**Protein content of human NCI-H358 lung adenocarcinoma cells with lipase gene edits [1-301 of 8128]**

Whole-cell lysates were profiled from the human lung adenocarcinoma line NCI-H358. The cells had been edited with CRISPR-Cas9 to remove either adipose triglyceride lipase (ATGL) or monoglyceride lipase (MGL), or carried a non-targeting control. ATGL performs the first step of lipid droplet triglyceride breakdown, and MGL the last. All three lines are pooled here.

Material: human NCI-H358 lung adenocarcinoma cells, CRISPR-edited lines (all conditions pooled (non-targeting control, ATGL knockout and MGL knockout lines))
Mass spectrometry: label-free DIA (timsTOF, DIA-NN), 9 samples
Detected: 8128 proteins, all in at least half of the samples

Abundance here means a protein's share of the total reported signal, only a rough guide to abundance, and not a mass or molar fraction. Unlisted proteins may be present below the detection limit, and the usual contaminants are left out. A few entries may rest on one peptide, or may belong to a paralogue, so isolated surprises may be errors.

H4C1 (Histone H4): 7000 ppm; HSP90AB1 (Heat shock protein HSP 90-beta): 6100 ppm; PKM (Pyruvate kinase PKM): 5800 ppm; H2AC21 (Histone H2A type 2-B): 5600 ppm; TUBB (Tubulin beta chain): 5400 ppm; KRT19 (Keratin, type I cytoskeletal 19): 5100 ppm; ACTB/ACTG1 (Actin, cytoplasmic 1): 5100 ppm; YWHAZ (14-3-3 protein zeta/delta): 4600 ppm; HSPE1 (10 kDa heat shock protein, mitochondrial): 4400 ppm; HSPA8 (Heat shock cognate 71 kDa protein): 4400 ppm; TUBA1C (Tubulin alpha-1C chain): 4400 ppm; KRT18 (Keratin, type I cytoskeletal 18): 4400 ppm; TAGLN2 (Transgelin-2): 4300 ppm; ANXA2 (Annexin A2): 4300 ppm; KRT8 (Keratin, type II cytoskeletal 8): 4200 ppm; AHNAK (Neuroblast differentiation-associated protein AHNAK): 3900 ppm; PLEC (Plectin): 3800 ppm; PGK1 (Phosphoglycerate kinase 1): 3700 ppm; LDHA (L-lactate dehydrogenase A chain): 3600 ppm; CFL1 (Cofilin-1): 3500 ppm; DHRS2 (Dehydrogenase/reductase SDR family member 2, mitochondrial): 3400 ppm.
SLC25A5 (ADP/ATP translocase 2): 3300 ppm; H2BC12L (Histone H2B type F-S): 3200 ppm; HSP90AA1 (Heat shock protein HSP 90-alpha): 3200 ppm; RPS27A (Ubiquitin-ribosomal protein eS31 fusion protein): 3000 ppm; TUBB3 (Tubulin beta-3 chain): 2900 ppm; ANXA1 (Annexin A1): 2900 ppm; GAPDH (Glyceraldehyde-3-phosphate dehydrogenase): 2900 ppm; RPS18 (Small ribosomal subunit protein uS13): 2900 ppm; FLNA (Filamin-A): 2900 ppm; RPSA (Small ribosomal subunit protein uS2): 2900 ppm; TUBB4B (Tubulin beta-4B chain): 2800 ppm; LMNA (Prelamin-A/C): 2800 ppm; ENO1 (Alpha-enolase): 2800 ppm; PRDX1 (Peroxiredoxin-1): 2800 ppm; RAN (GTP-binding nuclear protein Ran): 2700 ppm; FASN (Fatty acid synthase): 2700 ppm; TPI1 (Triosephosphate isomerase): 2700 ppm; MSN (Moesin): 2700 ppm; RPL23A (Large ribosomal subunit protein uL23): 2600 ppm; H1-5 (Histone H1.5): 2600 ppm; ANXA5 (Annexin A5): 2600 ppm.
H1-4 (Histone H1.4): 2500 ppm; HNRNPU (Heterogeneous nuclear ribonucleoprotein U): 2500 ppm; SRSF3 (Serine/arginine-rich splicing factor 3): 2500 ppm; PPIA (Peptidyl-prolyl cis-trans isomerase A): 2500 ppm; LDHB (L-lactate dehydrogenase B chain): 2500 ppm; CKB (Creatine kinase B-type): 2400 ppm; PFN1 (Profilin-1): 2400 ppm; HNRNPA1 (Heterogeneous nuclear ribonucleoprotein A1): 2400 ppm; KRT7 (Keratin, type II cytoskeletal 7): 2400 ppm; LGALS1 (Galectin-1): 2300 ppm; RPS25 (Small ribosomal subunit protein eS25): 2300 ppm; MYL6 (Myosin light polypeptide 6): 2300 ppm; MDH2 (Malate dehydrogenase, mitochondrial): 2300 ppm; ALDOA (Fructose-bisphosphate aldolase A): 2300 ppm; RPS9 (Small ribosomal subunit protein uS4): 2300 ppm; HSPA5 (Endoplasmic reticulum chaperone BiP): 2300 ppm; TUBA4A (Tubulin alpha-4A chain): 2300 ppm; H1-1 (Histone H1.1): 2200 ppm; S100A10 (Protein S100-A10): 2200 ppm; EEF2 (Elongation factor 2): 2200 ppm; HNRNPC (Heterogeneous nuclear ribonucleoproteins C1/C2): 2100 ppm.
CCT8 (T-complex protein 1 subunit theta): 2100 ppm; EIF4A1 (Eukaryotic initiation factor 4A-I): 2100 ppm; MYL12B (Myosin regulatory light chain 12B): 2100 ppm; HNRNPH1 (Heterogeneous nuclear ribonucleoprotein H): 2100 ppm; PTGES3 (Prostaglandin E synthase 3): 2100 ppm; RPL6 (Large ribosomal subunit protein eL6): 2100 ppm; PRDX6 (Peroxiredoxin-6): 2000 ppm; HSPD1 (60 kDa heat shock protein, mitochondrial): 2000 ppm; H3C1/H3-3A/H3C15 (Histone H3.1): 2000 ppm; EEF1G (Elongation factor 1-gamma): 2000 ppm; PPIB (Peptidyl-prolyl cis-trans isomerase B): 2000 ppm; S100A2 (Protein S100-A2): 1900 ppm; HNRNPA2B1 (Heterogeneous nuclear ribonucleoproteins A2/B1): 1900 ppm; RPS14 (Small ribosomal subunit protein uS11): 1900 ppm; PAICS (Bifunctional phosphoribosylaminoimidazole carboxylase/phosphoribosylaminoimidazole succinocarboxamide synthetase): 1900 ppm; HSPA1A/HSPA1B (Heat shock 70 kDa protein 1A): 1900 ppm; RPS8 (Small ribosomal subunit protein eS8): 1900 ppm; NCL (Nucleolin): 1900 ppm; TKT (Transketolase): 1900 ppm; H2AC18 (Histone H2A type 2-A): 1800 ppm; MDH1 (Malate dehydrogenase, cytoplasmic): 1800 ppm.
EEF1A1/EEF1A1P5 (Elongation factor 1-alpha 1): 1800 ppm; P4HB (Protein disulfide-isomerase): 1800 ppm; RPS28 (Small ribosomal subunit protein eS28): 1800 ppm; MYH9 (Myosin-9): 1800 ppm; S100A6 (Protein S100-A6): 1800 ppm; RPL27A (Large ribosomal subunit protein uL15): 1800 ppm; RPS6 (Small ribosomal subunit protein eS6): 1800 ppm; ACTN4 (Alpha-actinin-4): 1700 ppm; DDX5 (Probable ATP-dependent RNA helicase DDX5): 1700 ppm; CTSD (Cathepsin D): 1700 ppm; HNRNPD (Heterogeneous nuclear ribonucleoprotein D0): 1700 ppm; PDIA3 (Protein disulfide-isomerase A3): 1700 ppm; CAP1 (Adenylyl cyclase-associated protein 1): 1700 ppm; MIF (Macrophage migration inhibitory factor): 1700 ppm; RPS3 (Small ribosomal subunit protein uS3): 1700 ppm; HSPB1 (Heat shock protein beta-1): 1700 ppm; CRIP1 (Cysteine-rich protein 1): 1600 ppm; PCBP2 (Poly(rC)-binding protein 2): 1600 ppm; RPS3A (Small ribosomal subunit protein eS1): 1600 ppm; CLIC1 (Chloride intracellular channel protein 1): 1600 ppm; APRT (Adenine phosphoribosyltransferase): 1600 ppm.
CROCC (Rootletin): 1600 ppm; RPL13 (Large ribosomal subunit protein eL13): 1600 ppm; RPL26 (Large ribosomal subunit protein uL24): 1500 ppm; TPM4 (Tropomyosin alpha-4 chain): 1500 ppm; NME1 (Nucleoside diphosphate kinase A): 1500 ppm; CRABP2 (Cellular retinoic acid-binding protein 2): 1500 ppm; BSG (Basigin): 1500 ppm; RPLP2 (Large ribosomal subunit protein P2): 1500 ppm; DUT (Deoxyuridine 5'-triphosphate nucleotidohydrolase, mitochondrial): 1500 ppm; PCBP1 (Poly(rC)-binding protein 1): 1500 ppm; ATP5F1A (ATP synthase F(1) complex subunit alpha, mitochondrial): 1500 ppm; PDLIM1 (PDZ and LIM domain protein 1): 1500 ppm; PARK7 (Parkinson disease protein 7): 1500 ppm; XRCC5 (X-ray repair cross-complementing protein 5): 1400 ppm; LGALS3BP (Galectin-3-binding protein): 1400 ppm; WDR1 (WD repeat-containing protein 1): 1400 ppm; DDX39B (Spliceosome RNA helicase DDX39B): 1400 ppm; H2BC20P/H2BC19P (Putative histone H2B type 2-C): 1400 ppm; RPS4X (Small ribosomal subunit protein eS4, X isoform): 1400 ppm; RPS21 (Small ribosomal subunit protein eS21): 1400 ppm; HNRNPK (Heterogeneous nuclear ribonucleoprotein K): 1400 ppm.
RPS16 (Small ribosomal subunit protein uS9): 1400 ppm; EEF1D (Elongation factor 1-delta): 1400 ppm; H2AZ1/H2AZ2 (Histone H2A.Z): 1400 ppm; STMN1 (Stathmin): 1400 ppm; TFRC (Transferrin receptor protein 1): 1400 ppm; G6PD (Glucose-6-phosphate 1-dehydrogenase): 1400 ppm; H3-7 (Histone H3-7): 1400 ppm; PGAM1 (Phosphoglycerate mutase 1): 1300 ppm; DPYSL5 (Dihydropyrimidinase-related protein 5): 1300 ppm; PABPC1 (Polyadenylate-binding protein 1): 1300 ppm; RTN4 (Reticulon-4): 1300 ppm; STIP1 (Stress-induced-phosphoprotein 1): 1300 ppm; SYNCRIP (Heterogeneous nuclear ribonucleoprotein Q): 1300 ppm; NQO1 (NAD(P)H dehydrogenase [quinone] 1): 1300 ppm; HSP90B1 (Endoplasmin): 1300 ppm; RBBP7 (Histone-binding protein RBBP7): 1300 ppm; RPL12 (Large ribosomal subunit protein uL11): 1300 ppm; RPS13 (Small ribosomal subunit protein uS15): 1200 ppm; RPS15A (Small ribosomal subunit protein uS8): 1200 ppm; KATNAL2 (Katanin p60 ATPase-containing subunit A-like 2): 1200 ppm; UBE2I (SUMO-conjugating enzyme UBC9): 1200 ppm.
TRIM28 (Transcription intermediary factor 1-beta): 1200 ppm; NME2 (Nucleoside diphosphate kinase B): 1200 ppm; PRDX5 (Peroxiredoxin-5, mitochondrial): 1200 ppm; ANP32B (Acidic leucine-rich nuclear phosphoprotein 32 family member B): 1200 ppm; SNRPB (Small nuclear ribonucleoprotein-associated proteins B and B'): 1200 ppm; ATP5F1B (ATP synthase F(1) complex subunit beta, mitochondrial): 1200 ppm; SLC25A3 (Solute carrier family 25 member 3): 1100 ppm; RPL7 (Large ribosomal subunit protein uL30): 1100 ppm; PYGB (Glycogen phosphorylase, brain form): 1100 ppm; SUMO2 (Small ubiquitin-related modifier 2): 1100 ppm; S100P (Protein S100-P): 1100 ppm; RPL22 (Large ribosomal subunit protein eL22): 1100 ppm; MTHFD1 (C-1-tetrahydrofolate synthase, cytoplasmic): 1100 ppm; PAGE5 (P antigen family member 5): 1100 ppm; RACK1 (Small ribosomal subunit protein RACK1): 1100 ppm; RPLP0 (Large ribosomal subunit protein uL10): 1100 ppm; HSPA9 (Stress-70 protein, mitochondrial): 1100 ppm; RPL23 (Large ribosomal subunit protein uL14): 1100 ppm; ARHGDIA (Rho GDP-dissociation inhibitor 1): 1100 ppm; RPL4 (Large ribosomal subunit protein uL4): 1100 ppm; AHCY (Adenosylhomocysteinase): 1100 ppm.
PAFAH1B3 (Platelet-activating factor acetylhydrolase IB subunit alpha1): 1100 ppm; FSCN1 (Fascin): 1100 ppm; YBX1 (Y-box-binding protein 1): 1100 ppm; S100A11 (Protein S100-A11): 1100 ppm; DSTN (Destrin): 1000 ppm; FBL (rRNA 2'-O-methyltransferase fibrillarin): 1000 ppm; SRM (Spermidine synthase): 1000 ppm; ARPC4 (Actin-related protein 2/3 complex subunit 4): 1000 ppm; HNRNPM (Heterogeneous nuclear ribonucleoprotein M): 1000 ppm; KPNA2 (Importin subunit alpha-1): 1000 ppm; RPS2 (Small ribosomal subunit protein uS5): 1000 ppm; SSRP1 (FACT complex subunit SSRP1): 990 ppm; LGALS3 (Galectin-3): 990 ppm; RPL18 (Large ribosomal subunit protein eL18): 990 ppm; ERP29 (Endoplasmic reticulum resident protein 29): 990 ppm; VCP (Transitional endoplasmic reticulum ATPase): 980 ppm; ANP32A (Acidic leucine-rich nuclear phosphoprotein 32 family member A): 980 ppm; S100A4 (Protein S100-A4): 980 ppm; GSTP1 (Glutathione S-transferase P): 970 ppm; AGR2 (Anterior gradient protein 2 homolog): 960 ppm; RHOA (Transforming protein RhoA): 960 ppm.
PHB1 (Prohibitin 1): 950 ppm; CALR (Calreticulin): 950 ppm; CMPK1 (UMP-CMP kinase): 940 ppm; FABP5 (Fatty acid-binding protein 5): 940 ppm; RUVBL1 (RuvB-like 1): 930 ppm; PHGDH (D-3-phosphoglycerate dehydrogenase): 930 ppm; AHSA1 (Activator of 90 kDa heat shock protein ATPase homolog 1): 920 ppm; PDIA6 (Protein disulfide-isomerase A6): 920 ppm; MT-CO2 (Cytochrome c oxidase subunit 2): 920 ppm; DDOST (Dolichyl-diphosphooligosaccharide--protein glycosyltransferase 48 kDa subunit): 910 ppm; YWHAE (14-3-3 protein epsilon): 910 ppm; DHX9 (ATP-dependent RNA helicase A): 910 ppm; SFPQ (Splicing factor, proline- and glutamine-rich): 900 ppm; RPL31 (Large ribosomal subunit protein eL31): 900 ppm; RPL30 (Large ribosomal subunit protein eL30): 900 ppm; MACROH2A1 (Core histone macro-H2A.1): 890 ppm; RPLP1 (Large ribosomal subunit protein P1): 890 ppm; RPS12 (Small ribosomal subunit protein eS12): 890 ppm; CAPZA1 (F-actin-capping protein subunit alpha-1): 890 ppm; RPS7 (Small ribosomal subunit protein eS7): 880 ppm; RCC1 (Regulator of chromosome condensation): 880 ppm.
IDH1 (Isocitrate dehydrogenase [NADP] cytoplasmic): 870 ppm; EIF4G1 (Eukaryotic translation initiation factor 4 gamma 1): 870 ppm; LCP1 (Plastin-2): 870 ppm; DARS1 (Aspartate--tRNA ligase, cytoplasmic): 850 ppm; TOP1 (DNA topoisomerase 1): 850 ppm; PRPS1 (Ribose-phosphate pyrophosphokinase 1): 850 ppm; RPL24 (Large ribosomal subunit protein eL24): 850 ppm; SRSF4 (Serine/arginine-rich splicing factor 4): 850 ppm; RAB11A (Ras-related protein Rab-11A): 840 ppm; PHB2 (Prohibitin-2): 840 ppm; TPM3 (Tropomyosin alpha-3 chain): 840 ppm; FUS (RNA-binding protein FUS): 840 ppm; EIF2S3 (Eukaryotic translation initiation factor 2 subunit 3): 840 ppm; PSME1 (Proteasome activator complex subunit 1): 830 ppm; PRDX2 (Peroxiredoxin-2): 830 ppm; HNRNPDL (Heterogeneous nuclear ribonucleoprotein D-like): 820 ppm; HLA-A (HLA class I histocompatibility antigen, A alpha chain): 820 ppm; RPL18A (Large ribosomal subunit protein eL20): 820 ppm; RPL14 (Large ribosomal subunit protein eL14): 810 ppm; PRKDC (DNA-dependent protein kinase catalytic subunit): 810 ppm; FLNB (Filamin-B): 810 ppm.
PAFAH1B2 (Platelet-activating factor acetylhydrolase IB subunit alpha2): 810 ppm; HNRNPA3 (Heterogeneous nuclear ribonucleoprotein A3): 810 ppm; EEF1B2 (Elongation factor 1-beta): 810 ppm; SLC3A2 (Amino acid transporter heavy chain SLC3A2): 800 ppm; ARF4 (ADP-ribosylation factor 4): 800 ppm; NONO (Non-POU domain-containing octamer-binding protein): 800 ppm; RBMX (RNA-binding motif protein, X chromosome): 800 ppm; SET (Protein SET): 790 ppm; EIF4H (Eukaryotic translation initiation factor 4H): 790 ppm; CLTC (Clathrin heavy chain 1): 780 ppm; RPL17 (Large ribosomal subunit protein uL22): 780 ppm; SRSF7 (Serine/arginine-rich splicing factor 7): 780 ppm; YWHAQ (14-3-3 protein theta): 770 ppm; RPL10A (Large ribosomal subunit protein uL1): 770 ppm; CCT3 (T-complex protein 1 subunit gamma): 770 ppm; CAPN2 (Calpain-2 catalytic subunit): 770 ppm; PCNA (Proliferating cell nuclear antigen): 760 ppm; GANAB (Neutral alpha-glucosidase AB): 760 ppm; CSE1L (Exportin-2): 760 ppm; RPL27 (Large ribosomal subunit protein eL27): 750 ppm; LMNB1 (Lamin-B1): 750 ppm.
CSTB (Cystatin-B): 750 ppm; TMSB4X (Thymosin beta-4): 750 ppm; RPL11 (Large ribosomal subunit protein uL5): 740 ppm; XRCC6 (X-ray repair cross-complementing protein 6): 730 ppm; COX4I1 (Cytochrome c oxidase subunit 4 isoform 1, mitochondrial): 730 ppm; EIF5A (Eukaryotic translation initiation factor 5A-1): 730 ppm; VIM (Vimentin): 730 ppm; RAC1 (Ras-related C3 botulinum toxin substrate 1): 730 ppm; IPO4 (Importin-4): 720 ppm; RPS19 (Small ribosomal subunit protein eS19): 720 ppm; HNRNPL (Heterogeneous nuclear ribonucleoprotein L): 720 ppm; CTNND1 (Catenin delta-1): 720 ppm; SNRNP70 (U1 small nuclear ribonucleoprotein 70 kDa): 720 ppm; CPNE3 (Copine-3): 720 ppm; KHDRBS1 (KH domain-containing, RNA-binding, signal transduction-associated protein 1): 710 ppm; CCT4 (T-complex protein 1 subunit delta): 710 ppm; RPL10 (Large ribosomal subunit protein uL16): 710 ppm; ATIC (Bifunctional purine biosynthesis protein ATIC): 710 ppm; VAT1 (Synaptic vesicle membrane protein VAT-1 homolog): 710 ppm; RPL7A (Large ribosomal subunit protein eL8): 700 ppm; SH3PXD2B (SH3 and PX domain-containing protein 2B): 700 ppm.
SLC2A1 (Solute carrier family 2, facilitated glucose transporter member 1): 700 ppm; TUBB2B (Tubulin beta-2B chain): 690 ppm; EIF6 (Eukaryotic translation initiation factor 6): 690 ppm; YWHAG (14-3-3 protein gamma): 690 ppm; HSPA4 (Heat shock 70 kDa protein 4): 680 ppm; IMPDH2 (Inosine-5'-monophosphate dehydrogenase 2): 680 ppm; PPA1 (Inorganic pyrophosphatase): 680 ppm; CAST (Calpastatin): 680 ppm; GPI (Glucose-6-phosphate isomerase): 670 ppm; CCT7 (T-complex protein 1 subunit eta): 670 ppm; ANXA3 (Annexin A3): 670 ppm; CRIP2 (Cysteine-rich protein 2): 670 ppm; EZR (Ezrin): 670 ppm; NUDT21 (Cleavage and polyadenylation specificity factor subunit 5): 670 ppm; TNC (Tenascin): 670 ppm; RPN1 (Dolichyl-diphosphooligosaccharide--protein glycosyltransferase subunit 1): 660 ppm; RPL21 (Large ribosomal subunit protein eL21): 660 ppm; PSMC3 (26S proteasome regulatory subunit 6A): 660 ppm; TCP1 (T-complex protein 1 subunit alpha): 660 ppm; GLO1 (Lactoylglutathione lyase): 660 ppm; TUFM (Elongation factor Tu, mitochondrial): 660 ppm.
RPS5 (Small ribosomal subunit protein uS7): 660 ppm; ILF3 (Interleukin enhancer-binding factor 3): 650 ppm; HDGF (Hepatoma-derived growth factor): 650 ppm; RPL8 (Large ribosomal subunit protein uL2): 650 ppm; SEPTIN2 (Septin-2): 640 ppm; HMGB1 (High mobility group protein B1): 640 ppm; CCT6A (T-complex protein 1 subunit zeta): 640 ppm.

Epithelial keratins KRT19, KRT18 and KRT8 rank high alongside the usual cytoskeletal, chaperone and glycolytic proteins. Among the abundant proteins are also the mitochondrial reductase DHRS2 and fatty acid synthase.